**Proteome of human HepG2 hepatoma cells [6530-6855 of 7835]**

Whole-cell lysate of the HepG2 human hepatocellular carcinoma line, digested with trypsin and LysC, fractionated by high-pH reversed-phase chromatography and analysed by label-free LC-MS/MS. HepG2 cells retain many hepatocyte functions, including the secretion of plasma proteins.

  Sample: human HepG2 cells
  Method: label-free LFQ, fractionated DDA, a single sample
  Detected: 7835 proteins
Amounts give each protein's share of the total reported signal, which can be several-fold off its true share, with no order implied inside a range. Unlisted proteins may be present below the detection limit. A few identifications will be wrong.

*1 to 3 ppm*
gene	protein
A1BG	Alpha-1B-glycoprotein
A8K3Y5	Cell growth-regulating nucleolar protein
ABCB9	ABC-type oligopeptide transporter ABCB9
ACAT1	
ACD	Adrenocortical dysplasia protein homolog
ACVR1	Activin receptor type-1
ADAT3	Probable inactive tRNA-specific adenosine deaminase-like protein 3
ADCK5	Uncharacterized aarF domain-containing protein kinase 5
ADCY6	Adenylate cyclase type 6
AKAP11	A-kinase anchor protein 11
ALG14	UDP-N-acetylglucosamine transferase subunit ALG14
ALKBH3	Alpha-ketoglutarate-dependent dioxygenase alkB homolog 3
AMMECR1L	AMMECR1-like protein
AMOTL2	Angiomotin-like protein 2
ANAPC13	Anaphase-promoting complex subunit 13
ANAPC16	Anaphase-promoting complex subunit 16
ANKRD10	Ankyrin repeat domain-containing protein 10
ANKRD11	Ankyrin repeat domain-containing protein 11
ANKRD16	Ankyrin repeat domain-containing protein 16
AP3M2	AP-3 complex subunit mu-2
AP3S2	AP-3 complex subunit sigma-2
AP4M1	AP-4 complex subunit mu-1
APOBEC3F	single-stranded DNA cytosine deaminase
AQP11	Aquaporin-11
ARID5B	AT-rich interactive domain-containing protein 5B
ARL14EP	ARL14 effector protein
ATP13A3	Polyamine-transporting ATPase 13A3
ATP9A	Probable phospholipid-transporting ATPase IIA
ATXN1	Ataxin-1
ATXN1L	Ataxin-1-like
B3GALNT2	UDP-GalNAc:beta-1,3-N-acetylgalactosaminyltransferase 2
B4DET1	DNA-directed RNA polymerase
B4DFH8	cDNA FLJ52270, highly similar to Fragile X mental retardation 1 protein
B4DUI8	cDNA FLJ52761, highly similar to Actin, aortic smooth muscle
B7ZAI3	cDNA, FLJ79197, highly similar to Origin recognition complex subunit 3
BICRA	BRD4-interacting chromatin-remodeling complex-associated protein
C15orf39	Uncharacterized protein C15orf39
CABLES1	CDK5 and ABL1 enzyme substrate 1
CAPN15	Calpain-15
CARD10	Caspase recruitment domain-containing protein 10
CASTOR2	Cytosolic arginine sensor for mTORC1 subunit 2
CASZ1	Zinc finger protein castor homolog 1
CC2D2A	Coiled-coil and C2 domain-containing protein 2A
CCDC69	Coiled-coil domain-containing protein 69
CCDC82	Coiled-coil domain-containing protein 82
CCM2	Cerebral cavernous malformations 2 protein
CD68	Macrosialin
CDC42SE2	CDC42 small effector protein 2
CDIP1	Cell death-inducing p53-target protein 1
CENPK	Centromere protein K
CENPT	Centromere protein T
CEP83	Centrosomal protein of 83 kDa
CHCHD10	Coiled-coil-helix-coiled-coil-helix domain-containing protein 10, mitochondrial
CHFR	E3 ubiquitin-protein ligase CHFR
CHMP2A	Charged multivesicular body protein 2a
CISD3	CDGSH iron-sulfur domain-containing protein 3, mitochondrial
CKAP2	Cytoskeleton-associated protein 2
CLK4	Dual specificity protein kinase CLK4
CMTM4	CKLF-like MARVEL transmembrane domain-containing protein 4
COL4A1	Collagen alpha-1(IV) chain
COL4A6	Collagen alpha-6(IV) chain
COL9A2	Collagen alpha-2(IX) chain
COMMD2	COMM domain-containing protein 2
COMMD7	COMM domain-containing protein 7
CRYBG2	Beta/gamma crystallin domain-containing protein 2
CSGALNACT1	Chondroitin sulfate N-acetylgalactosaminyltransferase 1
CSNK1G2	Casein kinase I isoform gamma-2
CYP2S1	Cytochrome P450 2S1
DCAF10	DDB1- and CUL4-associated factor 10
DCBLD2	Discoidin, CUB and LCCL domain-containing protein 2
DEF8	Differentially expressed in FDCP 8 homolog
DENND4B	DENN domain-containing protein 4B
DGCR2	Integral membrane protein DGCR2/IDD
DLGAP5	Disks large-associated protein 5
DMAC2	Distal membrane-arm assembly complex protein 2
DMXL1	DmX-like protein 1
DNAJC21	DnaJ homolog subfamily C member 21
DNLZ	DNL-type zinc finger protein
DPY19L3	Protein C-mannosyl-transferase DPY19L3
DPYSL4	Dihydropyrimidinase-related protein 4
DTWD1	tRNA-uridine aminocarboxypropyltransferase 1
DVL1/DVL1P1	Segment polarity protein dishevelled homolog DVL-1
EEF1AKMT4/EEF1AKMT4-ECE2	EEF1A lysine methyltransferase 4
ELOVL7	Very long chain fatty acid elongase 7
ELP6	Elongator complex protein 6
ENTPD6	Ectonucleoside triphosphate diphosphohydrolase 6
EPB41L4B	Band 4.1-like protein 4B
EPG5	Ectopic P granules protein 5 homolog
ERC2	ERC protein 2
EXOG	Nuclease EXOG, mitochondrial
FAAP100	Fanconi anemia core complex-associated protein 100
FADS3	Fatty acid desaturase 3
FAM161A	Protein FAM161A
FAM219A	Protein FAM219A
FAM234B	Protein FAM234B
FANCD2	Fanconi anemia group D2 protein
FBH1	F-box DNA helicase 1
FBLN1	Fibulin-1
FBXL15	F-box/LRR-repeat protein 15
FBXO28	F-box only protein 28
FBXO4	F-box only protein 4
FBXO45	F-box/SPRY domain-containing protein 1
FBXO6	F-box only protein 6
FBXW11	F-box/WD repeat-containing protein 11
FGFR2-BICC1	Receptor protein-tyrosine kinase
FKBPL	FK506-binding protein-like
FOXJ3	Forkhead box protein J3
FOXO1	Forkhead box protein O1
FOXO3	Forkhead box protein O3
FREM1	FRAS1-related extracellular matrix protein 1
FRMPD4	FERM and PDZ domain-containing protein 4
FUNDC1	FUN14 domain-containing protein 1
FURIN	Furin
FYTTD1	UAP56-interacting factor
GALNT10	Polypeptide N-acetylgalactosaminyltransferase 10
GATAD1	GATA zinc finger domain-containing protein 1
GGACT	Gamma-glutamylaminecyclotransferase
GGNBP2	Gametogenetin-binding protein 2
GLS2	Glutaminase liver isoform, mitochondrial
GORASP1	Golgi reassembly-stacking protein 1
GPBP1L1	Vasculin-like protein 1
HACD1	Very-long-chain (3R)-3-hydroxyacyl-CoA dehydratase 1
HERPUD2	Homocysteine-responsive endoplasmic reticulum-resident ubiquitin-like domain member 2 protein
HMBOX1	Homeobox-containing protein 1
HOMEZ	Homeobox and leucine zipper protein Homez
HRNR	Hornerin
ILRUN	Protein ILRUN
INCENP	Inner centromere protein
JUN	Transcription factor Jun
KATNAL1	Katanin p60 ATPase-containing subunit A-like 1
KAZN	Kazrin
KCNH2	Voltage-gated inwardly rectifying potassium channel KCNH2
KDF1	Keratinocyte differentiation factor 1
KDM5B	Lysine-specific demethylase 5B
KIAA1191	Putative monooxygenase p33MONOX
KIAA1958	Uncharacterized protein KIAA1958
KIF14	Kinesin-like protein KIF14
KLF3	Krueppel-like factor 3
L3MBTL3	Lethal(3)malignant brain tumor-like protein 3
LMBR1	Limb region 1 protein homolog
LMCD1	LIM and cysteine-rich domains protein 1
LRIG2	Leucine-rich repeats and immunoglobulin-like domains protein 2
LYSMD3	LysM and putative peptidoglycan-binding domain-containing protein 3
LZTR1	Leucine-zipper-like transcriptional regulator 1
MANEAL	Glycoprotein endo-alpha-1,2-mannosidase-like protein
MAPK12	Mitogen-activated protein kinase 12
MARK3	MAP/microtubule affinity-regulating kinase 3
MB21D2	Nucleotidyltransferase MB21D2
MBD1	Methyl-CpG-binding domain protein 1
MBTPS1	Membrane-bound transcription factor site-1 protease
MCTS2	Malignant T-cell-amplified sequence 2
MCUB	Calcium uniporter regulatory subunit MCUb, mitochondrial
MDM2	E3 ubiquitin-protein ligase Mdm2
MED31	Mediator of RNA polymerase II transcription subunit 31
METTL9	Protein-L-histidine N-pros-methyltransferase
MFAP3	Microfibril-associated glycoprotein 3
MFGE8	Lactadherin
MFSD12	Major facilitator superfamily domain-containing protein 12
MFSD4B	Sodium-dependent glucose transporter 1
MIB2	E3 ubiquitin-protein ligase MIB2
MINDY1	Ubiquitin carboxyl-terminal hydrolase MINDY-1
MKNK1	MAP kinase-interacting serine/threonine-protein kinase 1
MKRN3	E3 ubiquitin-protein ligase makorin-3
MLF2	Myeloid leukemia factor 2
MLXIP	MLX-interacting protein
MMAA	Methylmalonic aciduria type A protein, mitochondrial
MMADHC	Cobalamin trafficking protein CblD
MMP15	Matrix metalloproteinase-15
MSLN	Mesothelin
MTERF1	Transcription termination factor 1, mitochondrial
MTG2	Mitochondrial ribosome-associated GTPase 2
MTHFR	Methylenetetrahydrofolate reductase (NADPH)
MTMR9	Myotubularin-related protein 9
MUS81	Structure-specific endonuclease subunit MUS81
MYO1A	Unconventional myosin-Ia
NEK6	Serine/threonine-protein kinase Nek6
NFKBIB	NF-kappa-B inhibitor beta
NFKBIE	NF-kappa-B inhibitor epsilon
NGFR	Tumor necrosis factor receptor superfamily member 16
NKD1	Protein naked cuticle homolog 1
NOS3	Nitric oxide synthase 3
NOTUM	Palmitoleoyl-protein carboxylesterase NOTUM
NR2F6	Nuclear receptor subfamily 2 group F member 6
NSUN3	tRNA (cytosine(34)-C(5))-methyltransferase, mitochondrial
NTAQ1	Protein N-terminal glutamine amidohydrolase
NTRK3	NT-3 growth factor receptor
OFD1	Centriole and centriolar satellite protein OFD1
ONECUT1	Hepatocyte nuclear factor 6
PACS2	Phosphofurin acidic cluster sorting protein 2
PARP14	Protein mono-ADP-ribosyltransferase PARP14
PATJ	InaD-like protein
PDLIM2	PDZ and LIM domain protein 2
PEDS1	Plasmanylethanolamine desaturase 1
PEX12	Peroxisome assembly protein 12
PHF12	PHD finger protein 12
PHF20L1	PHD finger protein 20-like protein 1
PHYH	Phytanoyl-CoA dioxygenase, peroxisomal
PIGN	GPI ethanolamine phosphate transferase 1
PIK3AP1	Phosphoinositide 3-kinase adapter protein 1
PKNOX1	Homeobox protein PKNOX1
PLSCR4	Phospholipid scramblase 4
PLTP	Phospholipid transfer protein
POC1A	POC1 centriolar protein homolog A
POLD4	DNA polymerase delta subunit 4
POLR1H	DNA-directed RNA polymerase I subunit RPA12
POM121	Nuclear envelope pore membrane protein POM 121
POT1	Protection of telomeres protein 1
PPP1R37	Protein phosphatase 1 regulatory subunit 37
PPP3CC	Serine/threonine-protein phosphatase 2B catalytic subunit gamma isoform
PRDM2	PR domain zinc finger protein 2
PRR3	Proline-rich protein 3
PRXL2C	Peroxiredoxin-like 2C
PSMC3IP	Homologous-pairing protein 2 homolog
PTPRB	Receptor-type tyrosine-protein phosphatase beta
PTPRM	Receptor-type tyrosine-protein phosphatase mu
PTS	6-pyruvoyl tetrahydrobiopterin synthase
PTTG1IP	Pituitary tumor-transforming gene 1 protein-interacting protein
PYROXD1	Pyridine nucleotide-disulfide oxidoreductase domain-containing protein 1
Q9NV73	cDNA FLJ10890 fis, clone NT2RP4002071
R3HCC1	R3H and coiled-coil domain-containing protein 1
R3HDM4	R3H domain-containing protein 4
RAB33B	Ras-related protein Rab-33B
RAB3A	Ras-related protein Rab-3A
RAB4B	Ras-related protein Rab-4B
RABL2B/RABL2A	Rab-like protein 2B
RACGAP1	Rac GTPase-activating protein 1
RANGRF	Ran guanine nucleotide release factor
RAP1GAP2	Rap1 GTPase-activating protein 2
RASGRF2	Ras-specific guanine nucleotide-releasing factor 2
RASSF7	Ras association domain-containing protein 7
RBM41	RNA-binding protein 41
RIPK4	Receptor-interacting serine/threonine-protein kinase 4
RNASE4	Ribonuclease 4
RNF128	E3 ubiquitin-protein ligase RNF128
RNF34	E3 ubiquitin-protein ligase RNF34
RNFT1	E3 ubiquitin-protein ligase RNFT1
RPS6KC1	Ribosomal protein S6 kinase delta-1
RUFY3	Protein RUFY3
SDHAF3	Succinate dehydrogenase assembly factor 3, mitochondrial
SELENOH	Selenoprotein H
SENP6	Sentrin-specific protease 6
SERPINA6	Corticosteroid-binding globulin
SFMBT1	Scm-like with four MBT domains protein 1
SGK1	Serine/threonine-protein kinase Sgk1
SHKBP1	SH3KBP1-binding protein 1
SIK3	Serine/threonine-protein kinase SIK3
SIX4	Homeobox protein SIX4
SLC22A3	Solute carrier family 22 member 3
SLC25A21	Mitochondrial 2-oxodicarboxylate carrier
SLC25A35	Solute carrier family 25 member 35
SLC26A1	Sulfate anion transporter 1
SLC27A3	Long-chain fatty acid transport protein 3
SLC29A3	Equilibrative nucleoside transporter 3
SLC2A9	Solute carrier family 2, facilitated glucose transporter member 9
SLC35C1	GDP-fucose transporter 1
SLC5A3	Sodium/myo-inositol cotransporter
SLC66A2	Solute carrier family 66 member 2
SLC6A8	Sodium- and chloride-dependent creatine transporter 1
SMTN	Smoothelin
SNUPN	Snurportin-1
SP140L	Nuclear body protein SP140-like protein
SPG11	Spatacsin
SS18L1	Calcium-responsive transactivator
STIL	SCL-interrupting locus protein
SULT1E1	Sulfotransferase 1E1
SURF2	Surfeit locus protein 2
TACC3	Transforming acidic coiled-coil-containing protein 3
TADA1	Transcriptional adapter 1
TAF11	Transcription initiation factor TFIID subunit 11
TBC1D22B	TBC1 domain family member 22B
TCEAL1	Transcription elongation factor A protein-like 1
TCF12	Transcription factor 12
TCP11L2	T-complex protein 11-like protein 2
TENT2	Poly(A) RNA polymerase GLD2
TERF1	Telomeric repeat-binding factor 1
TFDP1	Transcription factor Dp-1
TFPT	TCF3 fusion partner
THUMPD2	U6 snRNA (guanine-N(2))-methyltransferase THUMPD2
TICRR	Treslin
TIMELESS	Protein timeless homolog
TK1	Thymidine kinase, cytosolic
TLE5	TLE family member 5
TLK1	Serine/threonine-protein kinase tousled-like 1
TMEM164	Transmembrane protein 164
TMEM208	Transmembrane protein 208
TMEM39A	Transmembrane protein 39A
TMEM51	Transmembrane protein 51
TNFRSF1A	Tumor necrosis factor receptor superfamily member 1A
TNIP1	TNFAIP3-interacting protein 1
TOP1MT	DNA topoisomerase I
TTMP	TPA-induced transmembrane protein
TWNK	Twinkle mtDNA helicase
TXNRD3	Thioredoxin reductase 3
TYW3	tRNA wybutosine-synthesizing protein 3 homolog
UBALD1	UBA-like domain-containing protein 1
UBE2T	Ubiquitin-conjugating enzyme E2 T
ULK3	Serine/threonine-protein kinase ULK3
UPF3A	Regulator of nonsense transcripts 3A
USP33	Ubiquitin carboxyl-terminal hydrolase 33
USP46	Ubiquitin carboxyl-terminal hydrolase 46
VANGL1	Vang-like protein 1
VILL	Villin-like protein
VWA1	von Willebrand factor A domain-containing protein 1
WASF3	Actin-binding protein WASF3
WASH6P	WAS protein family homolog 6
WASHC2C	WASH complex subunit 2C
YAF2	YY1-associated factor 2
ZBTB11	Zinc finger and BTB domain-containing protein 11
ZBTB14	Zinc finger and BTB domain-containing protein 14
ZBTB7A	Zinc finger and BTB domain-containing protein 7A
ZCRB1	Zinc finger CCHC-type and RNA-binding motif-containing protein 1
ZDHHC4	Palmitoyltransferase ZDHHC4
ZEB1	Zinc finger E-box-binding homeobox 1
ZFAND5	AN1-type zinc finger protein 5
ZFAND6	AN1-type zinc finger protein 6
ZFP64	Zinc finger protein 64
ZNF121	Zinc finger protein 121
ZNF276	Zinc finger protein 276
ZNF292	Zinc finger protein 292
ZNF740	Zinc finger protein 740
ZNF770	Zinc finger protein 770
ZNHIT1	Zinc finger HIT domain-containing protein 1
ZNHIT3	Zinc finger HIT domain-containing protein 3
ZNRF1	E3 ubiquitin-protein ligase ZNRF1
ZSWIM8	Zinc finger SWIM domain-containing protein 8
ZZZ3	ZZ-type zinc finger-containing protein 3